# kynB, Kynurenine formamidase, Pseudomonas aeruginosa

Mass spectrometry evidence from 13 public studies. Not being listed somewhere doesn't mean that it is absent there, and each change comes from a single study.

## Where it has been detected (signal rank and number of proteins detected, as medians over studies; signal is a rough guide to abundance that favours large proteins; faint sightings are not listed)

- pellicle biofilm	#580 of 1800 (1 study)
- cultured cells	#1300 of 3000 (11 studies, middle half 1000 to 1800)

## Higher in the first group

- Pseudomonas aeruginosa cultured in LB medium to early stationary phase | oxaborole-resistant mutant 11 vs wild type | 1.7-fold (n=4)
- Pseudomonas aeruginosa PA14 liquid cultures | 3 h vs 1 h of growth | 1.6-fold (n=4)
- Pseudomonas aeruginosa PA14 liquid cultures | 6 h vs 1 h of growth | 2.2-fold (n=4)
- Pseudomonas aeruginosa PA14 liquid cultures | 10 h vs 1 h of growth | 2.6-fold (n=4)

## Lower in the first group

- Pseudomonas aeruginosa clinical isolate LESB58 grown in cation-adjusted Mueller-Hinton broth | carbenicillin (4 h) vs untreated 4 h control | 2.6-fold (n=4)